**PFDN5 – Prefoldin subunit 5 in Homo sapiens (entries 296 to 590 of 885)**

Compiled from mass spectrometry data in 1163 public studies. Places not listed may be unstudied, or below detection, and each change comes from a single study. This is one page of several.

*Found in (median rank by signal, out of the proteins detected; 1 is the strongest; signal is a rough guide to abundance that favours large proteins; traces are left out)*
KG-1 cells  #1500 of 6000 (1 study)
OCI-Ly1 cells  #1700 of 7900 (1 study)
metastatic tumor  #870 of 2100 (1 study)
KURAMOCHI cells  #1400 of 5100 (1 study)
A549 cells (Homo sapiens with Severe acute respiratory syndrome coronavirus 2)  #1300 of 4500 (3 studies, 1000 to 1300)
myoblasts  #1100 of 3400 (1 study)
SUIT-2 cells  #920 of 2300 (2 studies, 580 to 1300)
A673 cells  #1500 of 6300 (1 study)
SGBS preadipocytes  #990 of 2600 (1 study)
intrahepatic cholangiocarcinoma cell lines  #1000 of 2700 (1 study)
internal thoracic artery endothelial cells  #1100 of 3000 (1 study)
2102Ep cells  #1100 of 3200 (1 study)
endometrium  #1200 of 4000 (1 study)
dorsolateral prefrontal cortex  #1000 of 2800 (1 study)
myoblasts (Homo sapiens with Zika virus)  #1100 of 3300 (1 study)
lymphoblastoid cells  #1200 of 3600 (2 studies, 1100 to 1200)
breast  #1500 of 5900 (3 studies, 1300 to 2100)
PSN1 cells  #1900 of 8900 (1 study)
HK-2 cells  #1300 of 4600 (2 studies, 1100 to 1600)
OMM2.5 cells  #1100 of 3400 (1 study)
ML-2 cells  #1500 of 5800 (1 study)
teratoma  #1200 of 3400 (1 study)
podocytes  #980 of 2400 (1 study)
JeKo-1 cells  #1500 of 5500 (1 study)
bone marrow mesenchymal stromal cells  #1400 of 4800 (2 studies, 850 to 1900)
mesenchymal stem cells  #1600 of 6300 (3 studies, 1100 to 1800)
iPS cells  #1200 of 3800 (4 studies, 1100 to 1600)
HPAF-II cells  #1200 of 3800 (2 studies, 1200 to 1300)
iPSC-derived neuronal cells  #1700 of 7600 (1 study)
skin organoid epidermis  #1700 of 7100 (1 study)
HFFF2 cells (Homo sapiens with Human betaherpesvirus 5)  #1700 of 6800 (1 study)
C-33 A cells  #740 of 1400 (1 study)
A549 cells (Homo sapiens with Human adenovirus C serotype 5)  #1500 of 5600 (1 study)
QBI-293 cells  #1700 of 7000 (1 study)
HFF-1 cells (Homo sapiens with Monkeypox virus)  #1100 of 3000 (1 study)
Huh7 cells (Homo sapiens with Severe acute respiratory syndrome coronavirus 2)  #1300 of 4200 (1 study)
Hs68 cells  #690 of 1200 (1 study)
NCI-H23 cells  #1500 of 5400 (2 studies, 230 to 2800)
induced pluripotent stem cells  #1600 of 6200 (17 studies, middle half 1300 to 1900)
ALL-SIL cells  #1200 of 3300 (1 study)
CFPAC-1 cells  #950 of 2200 (2 studies, 610 to 1300)
subcutaneous adipose tissue  #1200 of 3600 (2 studies, 1000 to 1400)
GP2d cells  #1600 of 6200 (1 study)
T47D cells  #1200 of 3800 (7 studies, 380 to 2600)
adipose-derived stem cells  #1100 of 3100 (1 study)
CD8+ T cells  #1100 of 2600 (3 studies, 820 to 1600)
HL-60 cells  #1400 of 4600 (6 studies, 290 to 1600)
SK-N-SH cells (Homo sapiens with West Nile virus)  #1200 of 3200 (1 study)
LS174T cells  #1200 of 3500 (1 study)
pancreatic tumor  #1900 of 8200 (2 studies, 1800 to 1900)
esophagus  #1400 of 4700 (2 studies, 1300 to 1500)
H1688 cells  #960 of 2200 (1 study)
BT-474 cells  #1600 of 5800 (4 studies, 1100 to 2500)
OECM-1 cells  #1700 of 6700 (1 study)
mesangial cells  #1700 of 6800 (1 study)
DU145 cells  #1600 of 6200 (2 studies, 900 to 2400)
SiHa cells (Homo sapiens with Human papillomavirus type 16)  #1300 of 3900 (1 study)
colon organoids  #1400 of 4800 (2 studies, 1200 to 1700)
blood platelets  #1200 of 3200 (3 studies, 1100 to 1500)
left ventricle myocardium  #870 of 1700 (2 studies, 420 to 1300)
ME-1 cells  #1600 of 5800 (1 study)
aortic smooth muscle cells  #1500 of 5300 (1 study)
Huh1 cells  #1600 of 5900 (2 studies, 1500 to 1700)
BxPC-3 cells  #1200 of 3300 (3 studies, 1100 to 1200)
tumor interstitial fluid  #1000 of 2200 (1 study)
pluripotent stem cell-derived neurons  #1300 of 4100 (1 study)
T24 cells  #1400 of 4400 (4 studies, 960 to 1700)
iPSC-derived neural cells  #1900 of 8300 (1 study)
T cells  #1200 of 3300 (4 studies, 380 to 3100)
heart left ventricle  #1400 of 4300 (4 studies, 700 to 1500)
NCI-H1568 cells  #1800 of 7200 (1 study)
RPTEC/TERT1 cells  #1200 of 3300 (2 studies, 1100 to 1300)
lentoid bodies  #2000 of 8700 (1 study)
olfactory neuroepithelial cells  #1200 of 2900 (1 study)
endothelial cells  #1400 of 4300 (1 study)
brain organoids (Homo sapiens with Oropouche virus)  #1500 of 5200 (1 study)
head and neck squamous cell carcinoma tumor  #2000 of 9200 (1 study)
induced regulatory T cells  #1300 of 3500 (1 study)
high-grade glioma  #1400 of 4600 (1 study)
glioma stem cells  #1800 of 7000 (3 studies, 640 to 2100)
myotubes  #1500 of 4800 (1 study)
iPSC-derived podocytes  #1300 of 3400 (1 study)
NCI-H1650 cells  #1200 of 3300 (1 study)
meibomian gland carcinoma cells  #1300 of 3800 (1 study)
monocyte-derived mature dendritic cells  #1300 of 3900 (1 study)
keratinocytes  #1400 of 4200 (5 studies, 1200 to 2900)
NCI-H660 cells  #2100 of 9500 (1 study)
A549-ACE2 cells (Homo sapiens with Severe acute respiratory syndrome-related coronavirus)  #1600 of 5700 (1 study)
DKFZ-BT40 cells  #1600 of 5600 (1 study)
HFFF-TERT fibroblasts (Homo sapiens with Vaccinia virus)  #1800 of 6900 (2 studies, 1200 to 2400)
NALM-6 cells  #2000 of 8100 (1 study)
SK-N-SH cells (Homo sapiens with Japanese encephalitis virus)  #1200 of 3200 (1 study)
bone marrow leukemic blasts  #1000 of 2200 (1 study)
SU-DIPGXIII cells  #1100 of 2600 (1 study)
medulloblastoma tumor  #2000 of 8300 (1 study)
22Rv1 cells  #1600 of 5200 (7 studies, 130 to 4200)
tonsil  #1500 of 5000 (1 study)
293T cells  #1200 of 3200 (1 study)
HFFF-TERT fibroblasts  #1800 of 6900 (2 studies, 1100 to 2500)
prefrontal cortex  #1600 of 5100 (2 studies, 890 to 2200)
skeletal muscle myotubes  #1300 of 3400 (2 studies, 1200 to 1300)
hepatocyte-like cells  #1300 of 3300 (1 study)
transplanted colon organoids  #1500 of 4700 (1 study)
AC16 cells (Homo sapiens with Severe acute respiratory syndrome coronavirus 2)  #1500 of 4400 (1 study)
HepG2 cells  #1800 of 6400 (18 studies, middle half 1200 to 2900)
CD4+ T cells  #1600 of 5200 (4 studies, 910 to 5200)
NCI-H292 cells  #1000 of 2000 (1 study)
CaOV3 cells  #1600 of 5000 (1 study)
HFFF2 cells  #1800 of 6700 (1 study)
heart  #1000 of 2000 (3 studies, 740 to 2300)
mammary xenograft tumor (Homo sapiens with Mus musculus)  #2000 of 8100 (1 study)
JSQ-3 cells  #1300 of 3300 (1 study)
MKL-1 cells (Homo sapiens with Merkel cell polyomavirus)  #1400 of 3900 (1 study)
MDA-MB-468 cells  #1700 of 5600 (5 studies, 1000 to 2100)
SW620 cells  #1600 of 5000 (4 studies, 570 to 4200)
SK-N-SH cells  #1300 of 3300 (1 study)
GSC456 glioblastoma stem cells  #1900 of 7000 (1 study)
Ishikawa cells  #1900 of 6800 (1 study)
H441 cells  #2000 of 7600 (3 studies, 800 to 4600)
OE19 cells  #1300 of 3200 (1 study)
PL45 cells  #1100 of 2500 (1 study)
enteroids  #1800 of 6300 (1 study)
SUM159PT cells  #1700 of 5600 (5 studies, 720 to 2200)
HFF-1 cells  #1600 of 4700 (4 studies, 1100 to 2000)
coronary artery smooth muscle cells  #1400 of 3600 (2 studies, 1300 to 1500)
RCC4 cells  #1800 of 6300 (1 study)
skin fibroblasts  #1500 of 4400 (7 studies, 910 to 2900)
786-O cells  #1000 of 1900 (2 studies, 750 to 1300)
monocyte-derived mature dendritic cells (Homo sapiens with Human alphaherpesvirus 1)  #1400 of 3900 (1 study)
iPSC-derived macrophages  #2000 of 7200 (2 studies, 1200 to 2700)
glioblastoma stem cells  #1400 of 3400 (1 study)
KG-1a cells  #1800 of 6000 (1 study)
adipocytes  #1300 of 3000 (1 study)
amnion  #1100 of 2100 (1 study)
jejunal mucosa  #1900 of 6400 (1 study)
acute myeloid leukemia cells  #1500 of 4300 (1 study)
mature monocyte-derived dendritic cells  #1400 of 3800 (1 study)
skin-derived mast cells  #1500 of 4100 (1 study)
IMR-90 cells  #2000 of 7500 (1 study)
peripheral blood leukemia cells  #1800 of 5600 (3 studies, 1600 to 2600)
medulla oblongata  #1300 of 2900 (1 study)
U251 cells  #1700 of 5400 (3 studies, 1000 to 3000)
AGS cells  #1700 of 5300 (3 studies, 1600 to 1900)
differentiated SH-SY5Y cells  #860 of 1300 (1 study)
occipital cortex  #1500 of 3800 (1 study)
urothelial cells (Homo sapiens with BK polyomavirus)  #2100 of 7500 (1 study)
HepAD38 cells  #1600 of 4400 (1 study)
SK-MEL-239 cells  #1600 of 4700 (1 study)
A-498 cells  #1800 of 5300 (2 studies, 1000 to 2500)
cardiac organoids  #1700 of 5200 (2 studies, 1600 to 1800)
SU.86.86 cells  #2100 of 7900 (1 study)
regulatory T cells  #1300 of 3100 (1 study)
luminal progenitor cells  #1800 of 5800 (1 study)
JHOC-5 cells  #2000 of 6900 (2 studies, 820 to 3200)
urothelial cells  #2100 of 7500 (1 study)
HPDE cells  #1200 of 2500 (1 study)
HFF-1 cells (Homo sapiens with Human betaherpesvirus 5)  #1700 of 5100 (1 study)
aortic valve  #1500 of 3800 (1 study)
CD3+ T cells  #1400 of 3100 (1 study)
trophoblast stem cells  #1800 of 5200 (2 studies, 1700 to 1800)
RERF-LC-KJ cells  #1400 of 3300 (1 study)
mature monocyte-derived dendritic cells (Homo sapiens with human herpesvirus 1)  #1500 of 3800 (1 study)
SK-HEP-1 cells  #1500 of 3600 (1 study)
pancreatic stellate cells  #1300 of 2600 (2 studies, 600 to 1900)
colorectal tumor  #1600 of 4000 (5 studies, 1400 to 2800)
HPNE cells  #1700 of 4900 (1 study)
monocyte-derived mature dendritic cells (Homo sapiens with Human alphaherpesvirus 2)  #1500 of 3900 (1 study)
Caco-2 cells  #1700 of 4900 (6 studies, 730 to 5000)
HaCaT cells (Homo sapiens with Human alphaherpesvirus 1)  #1900 of 5800 (1 study)
CD34+ bone marrow cells  #1600 of 4100 (1 study)
glioblastoma primary cells  #1400 of 3200 (1 study)
induced hepatocytes  #1900 of 5900 (1 study)
embryonic stem cells  #2100 of 7100 (6 studies, 300 to 2800)
testicular peritubular cells  #1300 of 2600 (2 studies, 800 to 1700)
CD34+ hematopoietic stem/progenitor cells  #2100 of 7000 (1 study)
EGI-1 cells  #1900 of 5800 (1 study)
OV231 cells  #2100 of 7200 (1 study)
cerebellar cortex  #970 of 1500 (1 study)
semen  #1100 of 1800 (1 study)
midbrain organoids  #1300 of 2500 (1 study)
lung microvascular endothelial cells  #1700 of 4600 (1 study)
Capan-2 cells  #1200 of 2400 (3 studies, 730 to 1600)
fibroblasts (Homo sapiens with Human betaherpesvirus 5)  #2100 of 6900 (1 study)
cervical squamous cell carcinoma cells  #2000 of 6300 (1 study)
right atrial appendage  #1600 of 3900 (1 study)
MEL202 R625G-DEG cells  #2300 of 7900 (1 study)
mature monocyte-derived dendritic cells (Homo sapiens with human herpesvirus 2)  #1600 of 3800 (1 study)
WM-266-4 cells  #1300 of 2500 (1 study)
SW48 cells  #1500 of 3400 (1 study)
H4 cells  #1800 of 5100 (1 study)
KGN cells  #1600 of 4100 (3 studies, 1300 to 1800)
TIG-3 cells  #2100 of 6700 (1 study)
THP-1 cells (Homo sapiens with Semliki Forest virus)  #1800 of 4900 (1 study)
renal proximal tubular epithelial cells  #2200 of 7500 (1 study)
HCA2 fibroblasts  #1100 of 2000 (1 study)
ocular surface  #1000 of 1600 (1 study)
bronchial epithelial cells  #1800 of 4600 (2 studies, 1500 to 2000)
white matter  #1600 of 3600 (3 studies, 1500 to 1800)
premotor cortex  #1600 of 3700 (1 study)
placental villi  #1500 of 3200 (1 study)
DKFZ-BT66 cells  #2000 of 5700 (1 study)
renal proximal tubular epithelial cells (Homo sapiens with BK polyomavirus)  #2300 of 7500 (1 study)
thymus  #1400 of 3100 (1 study)
PNT1A cells  #1900 of 5300 (1 study)
AML cells  #2000 of 5800 (4 studies, 720 to 3200)
pelvis  #1900 of 5400 (1 study)
bone marrow plasma cells  #1800 of 4900 (2 studies, 1600 to 2100)
olfactory bulb  #1400 of 2700 (1 study)
kidney tubular epithelial cells  #2500 of 9200 (1 study)
amygdala  #1100 of 1700 (1 study)
naive T cells  #1900 of 5400 (1 study)
brain microvascular endothelial cells  #1800 of 4900 (5 studies, 1300 to 1900)
memory T cells  #2000 of 5500 (1 study)
conventional CD4+ T cells  #1400 of 3000 (1 study)
jejunal enterocytes  #2100 of 6200 (1 study)
OVCAR-8 cells  #2100 of 6300 (2 studies, 820 to 3400)
cartilage chondrocytes  #1500 of 3100 (1 study)
visceral adipose tissue  #1000 of 1600 (1 study)
MO3.13 cells  #1300 of 2600 (2 studies, 910 to 1800)
frontal cortex  #1700 of 3900 (4 studies, 1200 to 2100)
naive pluripotent stem cells  #1700 of 4300 (1 study)
carotid artery  #1200 of 2200 (1 study)
differentiated neural progenitor cells  #2000 of 5900 (1 study)
UMRC-2 cells  #1300 of 2400 (1 study)
articular chondrocytes  #2300 of 7200 (1 study)
cardiac microtissue  #1500 of 3300 (1 study)
monocyte-derived macrophages  #2100 of 5800 (5 studies, 840 to 3000)
foreskin fibroblasts  #1500 of 3000 (3 studies, 1200 to 2000)
TEX cells  #2200 of 6800 (1 study)
left atrial appendage  #1300 of 2200 (1 study)
RMG-1 cells  #1400 of 2500 (1 study)
MCF7-TR cells  #1500 of 3100 (1 study)
femoral artery  #1700 of 3600 (1 study)
stem cell-derived cerebral organoids  #2100 of 5600 (1 study)
Caco-2 cells (Homo sapiens with Severe acute respiratory syndrome coronavirus 2)  #2000 of 5100 (4 studies, 1000 to 5100)
placenta  #1400 of 2500 (1 study)
infrarenal aorta  #1300 of 2300 (1 study)
appendix  #1300 of 2000 (1 study)
tear fluid  #1500 of 3000 (3 studies, 710 to 1800)
skull  #1800 of 4200 (2 studies, 1300 to 2300)
testis  #2100 of 5700 (1 study)
cerebral cortex  #1900 of 4600 (4 studies, 1700 to 2900)
liver sinusoidal endothelial cells  #2300 of 6800 (1 study)
SW1463 cells  #2600 of 8600 (1 study)
breast tumor  #1700 of 3700 (4 studies, 1500 to 2700)
choroid plexus organoids  #2200 of 6300 (1 study)
right ventricle myocardium  #1400 of 2600 (1 study)
granulosa cells  #1900 of 4600 (3 studies, 1700 to 3400)
epidermis of skin equivalent  #1700 of 3700 (1 study)
H226 cells  #1600 of 3100 (1 study)
synovial membrane  #2400 of 7000 (1 study)
urinary bladder  #1900 of 4600 (1 study)
circulating osteoprogenitor cells  #1500 of 2900 (1 study)
melanoma  #2400 of 7400 (2 studies, 790 to 4100)
skeletal muscle  #1400 of 2400 (6 studies, 1200 to 1900)
LM2 cells  #2500 of 7400 (1 study)
paraganglioma  #1700 of 3500 (1 study)
myocardium  #2200 of 6000 (1 study)
HSC-6 cells  #1600 of 3200 (1 study)
HT-1080 cells  #2000 of 5000 (5 studies, 1100 to 3300)
iPSC-derived cardiac cells  #2400 of 6800 (1 study)
colon goblet cells  #2400 of 6800 (1 study)
colon  #1900 of 4400 (6 studies, 1500 to 2700)
Huh7 cells (Homo sapiens with Zika virus)  #1200 of 1800 (1 study)
PEO1 cells  #2300 of 6300 (1 study)
Tig120 fibroblasts  #1700 of 3500 (1 study)
AML blasts  #2100 of 5000 (1 study)
prostate cancer cells  #2500 of 7100 (3 studies, 510 to 3500)
epidermal keratinocytes  #1500 of 2600 (2 studies, 680 to 2300)
monocytes  #1700 of 3200 (2 studies, 1100 to 2300)
parietal cortex  #1800 of 3700 (1 study)
colon submucosa/wall  #1600 of 3000 (1 study)
low-density neutrophils  #1700 of 3200 (1 study)
air-liquid interface bronchial epithelial cultures (Homo sapiens with Rhinovirus C)  #1300 of 1900 (1 study)
VCaP cells  #2400 of 6300 (2 studies, 2300 to 2500)
tumor pericytes  #2200 of 5600 (1 study)
tumor  #2400 of 6200 (1 study)
LNCaP cells  #2400 of 6100 (4 studies, 1300 to 2900)
carotid atherosclerotic plaque  #2000 of 4400 (1 study)
prostate  #2100 of 4700 (2 studies, 1200 to 2900)
macrophages  #1900 of 3900 (1 study)
nasal mucosa  #1900 of 4000 (1 study)
ovarian clear cell carcinoma cells  #2400 of 6100 (1 study)
chronic lymphocytic leukemia cells  #1900 of 4000 (2 studies, 1300 to 2600)
thyroid gland  #1900 of 4000 (1 study)
platelets  #1800 of 3300 (2 studies, 1500 to 2100)
iris  #1600 of 2800 (1 study)
BE(2)-C cells  #2300 of 5400 (2 studies, 1100 to 3400)
stratum corneum  #1800 of 3500 (1 study)
OE33 cells  #2100 of 4600 (2 studies, 2000 to 2300)
WI-38 cells  #1600 of 2500 (1 study)
skeletal muscle fibers  #1600 of 2600 (2 studies, 1400 to 1800)
Burkitt lymphoma tumor  #2200 of 4900 (1 study)
middle temporal gyrus  #1800 of 3200 (1 study)
HEK293T cells (Homo sapiens with Severe acute respiratory syndrome coronavirus 2)  #2300 of 5200 (1 study)